## EXOSC10, Exosome component 10, Sus scrofa

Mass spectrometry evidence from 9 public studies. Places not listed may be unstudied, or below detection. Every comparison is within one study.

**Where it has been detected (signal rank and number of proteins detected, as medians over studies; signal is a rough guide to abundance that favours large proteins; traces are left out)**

- granulosa cells  rank 1100 of 3700 (2 studies, 1000 to 1100)
- peripheral blood mononuclear cells  rank 1200 of 2800 (1 study)
- pancreatic ductal organoids  rank 2500 of 8300 (1 study)
- pancreas  rank 2800 of 6500 (2 studies, 2300 to 3300)
- anterior pituitary cells  rank 3600 of 6400 (1 study)
- liver  rank 3600 of 5600 (1 study)
- left atrium  rank 3500 of 5200 (1 study)